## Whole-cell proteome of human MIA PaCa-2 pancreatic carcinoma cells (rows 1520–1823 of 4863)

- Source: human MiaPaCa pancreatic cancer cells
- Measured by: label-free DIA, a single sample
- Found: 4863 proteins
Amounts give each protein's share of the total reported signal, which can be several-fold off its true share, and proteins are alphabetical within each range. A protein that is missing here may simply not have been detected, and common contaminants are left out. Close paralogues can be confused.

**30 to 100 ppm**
symbol	protein_id
ABLIM1	O14639
ACP1	P24666
ADAM10	O14672
ADISSP	Q9GZN8
ADRM1	Q16186
AHCTF1	Q8WYP5
AKT1	P31749
ALDH1B1	P30837
ANKHD1	Q8IWZ3
AP1S1	P61966
AP3M1	Q9Y2T2
APP	P05067
ARHGEF1	Q92888
ARHGEF15	O94989
ARL6IP1	Q15041
ARL6IP5	O75915
ASL	P04424
ATL3	Q6DD88
ATOX1	O00244
ATP5IF1	Q9UII2
ATP5ME	P56385
ATP5MK	Q96IX5
ATP5PF	P18859
ATP6V1C1	P21283
ATP6V1E1	P36543
ATRX	P46100
BAX	Q07812
BCAS2	O75934
BID	P55957
BYSL	Q13895
C11orf68	Q9H3H3
CALD1	Q05682
CASP8	Q14790
CAT	P04040
CBFB	Q13951
CCDC6	Q16204
CD151	P48509
CD99	P14209
CDC42BPB	Q9Y5S2
CFDP1	Q9UEE9
CHLSN	Q9BRJ6
CLDN11	O75508
CMTR1	Q8N1G2
COPE	O14579
COPG2	Q9UBF2
COPS3	Q9UNS2
COX5B	P10606
COX6C	P09669
CPSF1	Q10570
CPSF7	Q8N684
CPT2	P23786
CTBP1	Q13363
CTPS2	Q9NRF8
CUL4A	Q13619
CWF19L1	Q69YN2
CYB5A	P00167
DAP3	P51398
DAZAP1	Q96EP5
DCAF13	Q9NV06
DDX10	Q13206
DDX24	Q9GZR7
DDX50	Q9BQ39
DDX54	Q8TDD1
DDX56	Q9NY93
DECR1	Q16698
DENR	O43583
DHFR	P00374
DHX30	Q7L2E3
DHX36	Q9H2U1
DIABLO	Q9NR28
DNAJB6	O75190
DNAJC11	Q9NVH1
DNPEP	Q9ULA0
DNTTIP2	Q5QJE6
DRG2	P55039
DYNLL1	P63167
ECI2	O75521
EIF2B4	Q9UI10
EIF4EBP1	Q13541
ELAC2	Q9BQ52
ENO2	P09104
EPS15	P42566
EPS8L2	Q9H6S3
ERC1	Q8IUD2
EWSR1	Q01844
FAM162A	Q96A26
FERMT2	Q96AC1
FKBP2	P26885
FKBP8	Q14318
FTH1	P02794
G3BP2	Q9UN86
GAA	P10253
GALE	Q14376
GALK1	P51570
GHITM	Q9H3K2
GLB1	P16278
GLS	O94925
GMFB	P60983
GNAI3	P08754
GNB2	P62879
GNL3	Q9BVP2
GNPNAT1	Q96EK6
GOLGB1	Q14789
GPKOW	Q92917
GTF2F2	P13984
GYS1	P13807
H1-0	P07305
H1-10	Q92522
HDAC1	Q13547
HEXIM1	O94992
HGS	O14964
HK2	P52789
HLA-B	P01889
HMGB3	O15347
HMGCL	P35914
HYPK	Q9NX55
IFIT3	O14879
IK	Q13123
ILVBL	A1L0T0
IPO11	Q9UI26
JPT2	Q9H910
KDELR1	P24390
KDM1A	O60341
KDM3B	Q7LBC6
KIF11	P52732
KIFBP	Q96EK5
LBR	Q14739
LGALS3BP	Q08380
LIG3	P49916
LNPEP	Q9UIQ6
LRBA	P50851
LRRC40	Q9H9A6
LSM4	Q9Y4Z0
LSM6	P62312
LSM8	O95777
LSS	P48449
LYPLAL1	Q5VWZ2
MAVS	Q7Z434
MBNL1	Q9NR56
MCCC1	Q96RQ3
MCFD2	Q8NI22
ME1	P48163
MOB3A	Q96BX8
MPRIP	Q6WCQ1
MRPL1	Q9BYD6
MRPL45	Q9BRJ2
MRPL9	Q9BYD2
MRPS22	P82650
MRPS23	Q9Y3D9
MTA2	O94776
MTDH	Q86UE4
MTHFD2	P13995
MTX1	Q13505
MYO6	Q9UM54
NAA50	Q9GZZ1
NCAPG	Q9BPX3
NCSTN	Q92542
NDUFA10	O95299
NDUFA5	Q16718
NEMF	O60524
NHERF1	O14745
NHP2	Q9NX24
NIPSNAP3A	Q9UFN0
NLE1	Q9NVX2
NMD3	Q96D46
NOC4L	Q9BVI4
NOL6	Q9H6R4
NOL9	Q5SY16
NPLOC4	Q8TAT6
NRBP1	Q9UHY1
NT5C2	P49902
NT5DC1	Q5TFE4
NUDCD2	Q8WVJ2
NUMB	P49757
NUP160	Q12769
NUP50	Q9UKX7
OGT	O15294
OSBPL3	Q9H4L5
OXA1L	Q15070
OXCT1	P55809
OXSR1	O95747
PAFAH1B2	P68402
PAIP1	Q9H074
PAK1IP1	Q9NWT1
PAPOLA	P51003
PARVA	Q9NVD7
PDHX	O00330
PDS5B	Q9NTI5
PFDN5	Q99471
PFN2	P35080
PGM2	Q96G03
PHF5A	Q7RTV0
PKN2	Q16513
PKP3	Q9Y446
PLAA	Q9Y263
PMVK	Q15126
PNO1	Q9NRX1
POLR2A	P24928
PPIE	Q9UNP9
PPIH	O43447
PPP4C	P60510
PPP6C	O00743
PRKAR1A	P10644
PRKRA	O75569
PRP4K	Q13523
PSMG2	Q969U7
PSPH	P78330
PTCD3	Q96EY7
PTGR1	Q14914
PTPN12	Q05209
PUM3	Q15397
PURB	Q96QR8
PUS7	Q96PZ0
PWP1	Q13610
PXN	P49023
RAB27B	O00194
RAB3GAP2	Q9H2M9
RAB8A	P61006
RABGAP1	Q9Y3P9
RAD21	O60216
RANBP3	Q9H6Z4
RAVER1	Q8IY67
RDH11	Q8TC12
REXO2	Q9Y3B8
ROCK2	O75116
RPA3	P35244
RPAP3	Q9H6T3
RPL29	P47914
RRAS	P10301
RTRAF	Q9Y224
S100A14	Q9HCY8
SACM1L	Q9NTJ5
SCAMP3	O14828
SCO1	O75880
SDHD	O14521
SEC16A	O15027
SEPTIN10	Q9P0V9
SGTA	O43765
SHMT1	P34896
SLC16A1	P53985
SLC25A10	Q9UBX3
SLC25A4	P12235
SLC38A2	Q96QD8
SMPD4	Q9NXE4
SNCG	O76070
SNW1	Q13573
SNX1	Q13596
SQOR	Q9Y6N5
SRP54	P61011
SRRM1	Q8IYB3
SSR1	P43307
STT3B	Q8TCJ2
STXBP3	O00186
SUGP2	Q8IX01
SUPT6H	Q7KZ85
SUPV3L1	Q8IYB8
SURF4	O15260
TACO1	Q9BSH4
TBC1D13	Q9NVG8
TEX10	Q9NXF1
TFG	Q92734
THOC1	Q96FV9
TIMM13	Q9Y5L4
TMCO1	Q9UM00
TMED4	Q7Z7H5
TMED5	Q9Y3A6
TMEM205	Q6UW68
TMEM214	Q6NUQ4
TMEM33	P57088
TMOD3	Q9NYL9
TOMM22	Q9NS69
TOR1AIP2	Q8NFQ8
TP53BP1	Q12888
TPP1	O14773
TRA2A	Q13595
TRAPPC3	O43617
TRMT112	Q9UI30
TSFM	P43897
TSNAX	Q99598
TSR1	Q2NL82
TUBG1	P23258
TXNDC12	O95881
UBA3	Q8TBC4
UBA5	Q9GZZ9
UBE2C	O00762
UBE2D3	P61077
UBE2Z	Q9H832
UBLCP1	Q8WVY7
UBXN1	Q04323
UBXN7	O94888
UGDH	O60701
UHRF1	Q96T88
UNC45A	Q9H3U1
UQCRB	P14927
UROD	P06132
UTP14A	Q9BVJ6
UTP4	Q969X6
VAPB	O95292
VTA1	Q9NP79
WDR46	O15213
WNK1	Q9H4A3
XPNPEP1	Q9NQW7
YLPM1	P49750
ZPR1	O75312